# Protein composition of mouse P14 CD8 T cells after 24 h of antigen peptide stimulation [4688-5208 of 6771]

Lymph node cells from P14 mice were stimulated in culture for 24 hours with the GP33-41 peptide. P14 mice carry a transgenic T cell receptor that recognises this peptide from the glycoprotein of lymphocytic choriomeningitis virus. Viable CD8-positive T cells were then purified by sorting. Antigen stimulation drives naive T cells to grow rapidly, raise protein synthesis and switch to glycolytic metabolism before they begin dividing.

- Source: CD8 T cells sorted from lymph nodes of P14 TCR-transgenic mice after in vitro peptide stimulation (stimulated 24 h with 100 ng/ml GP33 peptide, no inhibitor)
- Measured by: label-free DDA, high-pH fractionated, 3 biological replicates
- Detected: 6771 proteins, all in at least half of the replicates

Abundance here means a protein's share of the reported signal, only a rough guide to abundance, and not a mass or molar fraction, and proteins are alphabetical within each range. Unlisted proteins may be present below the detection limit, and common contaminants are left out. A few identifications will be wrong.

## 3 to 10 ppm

- Aagab
- Abtb2
- Acad10
- Acsl1
- Acsl6
- Adck1
- Adnp2
- Aga
- Agl
- Agpat1
- Akr1b10
- Alg1
- Alkbh7
- Amacr
- Amd1/Amd2
- Ankib1
- Anxa1
- Ap4e1
- Appl2
- Arfip2
- Arhgap12
- Arhgap9
- Arl6ip6
- Asah1
- Asb3
- Ascc1
- Asph
- Atf7
- Atg16l1
- Atg2a
- Atp5mf
- Atp9b
- Atpaf1
- Bacc1
- Bbx
- Bcas3
- Bckdhb
- Bcl7c
- Bclaf3
- Bdp1
- Bhlhe40
- Birc2
- Bltp3b
- Brca2
- Brd1
- Brf1
- Brms1
- C1galt1
- Caap1
- Cbx2
- Cbx8
- Ccdc97
- Cd274
- Cdca7l
- Cenph
- Cenps
- Cep120
- Cep63
- Cep85
- Cfl2
- Chchd6
- Chkb
- Chmp2b
- Chp1
- Churc1
- Ciao2b
- Cks2
- Clcn3
- Clta
- Cmc1
- Cmtm6
- Cmtr2
- Cnih4
- Cobll1
- Commd7
- Commd8
- Coq6
- Coq7
- Cox6a1
- Cpped1
- Creg1
- Crtc2
- Csnk1g1
- Cst7
- Ctla4
- Cuedc2
- Cwc25
- Dad1
- Dalrd3
- Dapk3
- Dcaf11
- Dcakd
- Dcp1b
- Ddrgk1
- Ddx11
- Dennd11
- Derl2
- Desi2
- Dhrs13
- Dock9
- Dpp8
- Dpy19l1
- Drosha
- Dsn1
- Dtd2
- Dynlt3
- Eapp
- Ect2
- Ehhadh
- Eif2ak4
- Elp5
- Elp6
- Enkd1
- Entpd5
- Entpd6
- Ercc6
- Erf
- Ergic2
- Ergic3
- Erich1
- Eurl
- Exo1
- Fads2
- Fam169b
- Fam210a
- Fbxo11
- Fbxo22
- Fbxo5
- Fbxo7
- Fdx1
- Fdx2
- Fem1b
- Fibp
- Fig4
- Flot1
- Fmc1
- Foxj3
- Fundc1
- Galns
- Gatb
- Gcc1
- Gch1
- Gcsh
- Gdpgp1
- Gen1
- Ggnbp2
- Gid8
- Gimap5
- Glrx
- Gna11
- Gns
- Gpaa1
- Gpcpd1
- Gpn3
- Gpr132
- Gpr68
- Haao
- Hacd2
- Haus8
- Hdac6
- Hemk2
- Hint3
- Hivep2
- Hivep3
- Hps6
- Hscb
- Hsf1
- Hspa2
- Hus1
- Ice2
- Ifi203
- Ift140
- Ift25
- Ighm
- Impact
- Ing3
- Ino80c
- Ino80d
- Inpp5f
- Inpp5k
- Ipo13
- Iqsec1
- Irak4
- Irf1
- Irf2
- Itfg2
- Itga4
- Itgae
- Itm2b
- Itpkb
- Jade3
- Jak2
- Jaml
- Kat6a
- Kcnn4
- Kctd10
- Kctd12
- Kdm4b
- Kdsr
- Kidins220
- Kif14
- Kif16b
- Klc2
- L2hgdh
- Lancl1
- Lclat1
- Ldb1
- Lin54
- Lipa
- Lmf1
- Lpp
- Lrif1
- Lrrc20
- Lrrc41
- Lrrc57
- Lrrfip2
- Lsm1
- Lyst
- Mafg
- Mafk
- Man2b2
- Map3k1
- Map3k3
- Map3k4
- Map3k5
- Map3k7
- Marcksl1
- Marf1
- Mark4
- Mbip
- Med13
- Med26
- Mettl15
- Mettl18
- Mettl23
- Mettl5
- Mfn1
- Mgat2
- Mgme1
- Micall1
- Mis18a
- Mitd1
- Mllt6
- Mlx
- Mms22l
- Mnd1
- Mnt
- Mob3a
- Mospd2
- Mprip
- Mrfap1
- Mrgbp
- Mrpl20
- Mrpl54
- Mrpl55
- Mrps21
- Ms4a1
- Msl1
- Mtfr1l
- Mtg1
- Mtm1
- Mtnd1
- Mto1
- Mul1
- Mvk
- Mysm1
- Naa20
- Nck2
- Ncoa7
- Ncs1
- Ndufa11
- Ndufa2
- Ndufb6
- Nedd9
- Nek1
- Nlrc5
- Nmnat1
- Notch2
- Nptn
- Nr2c1
- Nrp1
- Nubpl
- Nup58
- Oas1a
- Odr4
- Ogfod3
- Ormdl1
- Osbpl2
- Osbpl7
- Otulinl
- Pacc1
- Pank3
- Parl
- Pbx2
- Pc
- Pcgf1
- Pcgf5
- Pdrg1
- Pdss2
- Pdxp
- Per1
- Pex1
- Pex11b
- Pex16
- Pex6
- Pgm2l1
- Phc2
- Phc3
- Phf1
- Phykpl
- Pi4k2a
- Pibf1
- Pigx
- Pik3c2a
- Pikfyve
- Pim1
- Pla2g15
- Plagl2
- Pmf1
- Pnpla6
- Pofut2
- Polk
- Polr2m
- Pot1
- Ppcs
- Ppp1r14b
- Ppp2r2d
- Prdm10
- Prkaca
- Prorp
- Prr14
- Prxl2a
- Psmg4
- Ptbp2
- Ptpn12
- Pycr1
- Uncharacterized protein C3orf38 homolog (Q3TTL0)
- Uncharacterized protein CXorf38 homolog (Q8C5K5)
- UPF0598 protein C8orf82 homolog (Q8VE95)
- UPF0415 protein C7orf25 homolog (Q91WD4)
- Uncharacterized protein C9orf85 homolog (Q9CQ90)
- UPF0690 protein C1orf52 homolog (Q9CWU4)
- R3hcc1
- Rab11fip1
- Rab23
- Rab3ip
- Rad17
- Ralbp1
- Rb1cc1
- Rbmx
- Rbmx2
- Rc3h1
- Rcc1l
- Rdh13
- Recql4
- Recql5
- Relch
- Rer1
- Rgs14
- Rimoc1
- Ripor2
- Rlig1
- Rnaseh1
- Rnaseh2c
- Rnaset2b/Rnaset2a
- Rnf10
- Rnf115
- Rnf123
- Rnf214
- Rpap2
- Rprd1a
- Rps6ka4
- Rps6ka5
- Rps6kb1
- Rpusd3
- Rtel1
- Rufy3
- Rwdd2b
- S100a10
- S100a4
- S100pbp
- Sap130
- Sass6
- Scaper
- Scarb1
- Scnm1
- Sco1
- Sec11c
- Selenbp1/Selenbp2
- Selenot
- Sfn
- Sgsh
- Sh3bgrl
- Sharpin
- Shc1
- Sigirr
- Sin3b
- Sirt6
- Siva1
- Ska3
- Slc25a17
- Slc25a24
- Slc25a46
- Slc25a51
- Slc39a10
- Slf1
- Slfn5
- Slirp
- Smyd2
- Snapc2
- Snapc4
- Snx15
- Snx18
- Sorl1
- Sos1
- Spata13
- Spc25
- Spg11
- Spindoc
- Sppl2a
- Spryd7
- Sra1
- Srebf2
- Srpk2
- St6galnac4
- Stard5
- Stard7
- Stil
- Stk3
- Stxbp1
- Supt7l
- Swi5
- Synj2bp
- Sypl1
- Taf11
- Taf8
- Tank
- Taok2
- Tatdn2
- Tbc1d8b
- Tbc1d9b
- Tcf3
- Tcirg1
- Tdrkh
- Tet3
- Thg1l
- Thumpd2
- Timm10
- Tmem115
- Tmem201
- Tmem230
- Tmem33
- Tnik
- Tnrc6a
- Tomm40l
- Tonsl
- Tor2a
- Tp53bp2
- Trappc10
- Trappc13
- Trappc5
- Trim14
- Trim5
- Trnau1ap
- Tsc22d4
- Tsen34
- Tsen54
- Tsr3
- Ttc3
- Tube1
- Tubgcp6
- Twsg1
- Uap1l1
- Ubac2
- Ube2t
- Ubqln4
- Ubxn2b
- Ulk3
- Uqcc1
- Uqcc5
- Uros
- Usf2
- Usp28
- Usp42
- Uxt
- Vav3
- Vmp1
- Vps13b
- Vps13d
- Vps8
- Washc3
- Wdr20
- Wdr7
- Wdr83
- Wdr91
- Xdh
- Xpa
- Xxylt1
- Ydjc
- Yif1a
- Zbtb1
- Zbtb32
- Zbtb33
- Zc3h12d
- Zc3h3
- Zcchc17
- Zcchc7
- Zcrb1
- Zdhhc5
- Zfand6
- Zfx
- Zfyve16
- Zmiz2
- Zmym3
- Znf131
- Znf24
- Znf318
- Znf574
- Znhit2
- Znhit3
- Zranb3